**Chlorocebus sabaeus CWC22 – CWC22 spliceosome associated protein homolog [A0A0D9RKG1]**

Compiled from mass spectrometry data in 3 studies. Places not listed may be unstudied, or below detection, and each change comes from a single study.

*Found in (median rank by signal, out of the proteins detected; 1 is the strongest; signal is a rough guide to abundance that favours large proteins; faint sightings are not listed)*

- Vero E6 cells [rank 2400 of 5100 (2 studies, 850 to 3900)]
- Vero E6 cells (Chlorocebus sabaeus with Severe acute respiratory syndrome coronavirus 2) [rank 2500 of 5200 (2 studies, 1000 to 3900)]
- COS-7 cells [rank 4100 of 7900 (1 study)]